Title: ceh-38 Homeobox protein ceh-38, Caenorhabditis elegans [Q19720]

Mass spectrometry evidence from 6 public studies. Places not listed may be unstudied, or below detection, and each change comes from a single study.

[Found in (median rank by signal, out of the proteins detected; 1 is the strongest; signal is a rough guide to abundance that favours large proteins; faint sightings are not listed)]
- whole organism [#2200 of 3800 (1 study)]
- whole animal [#3300 of 5200 (2 studies, 2800 to 3900)]
- L4 larva [#3800 of 6000 (1 study)]

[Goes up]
- ufd-3 mutant vs wild type, in whole Caenorhabditis elegans worms: 2.3× (n=3)
- added Sip1 vs no added chaperone, in soluble fraction of lysate from non-synchronized hsp-17 deletion Caenorhabditis elegans heated at 37 °C: 1.5× (n=4)
- daf-2(e1370) vs wild type, both at day 15 of adulthood, in whole adult C. elegans worms: quantified only in daf-2 day 15 (n=4)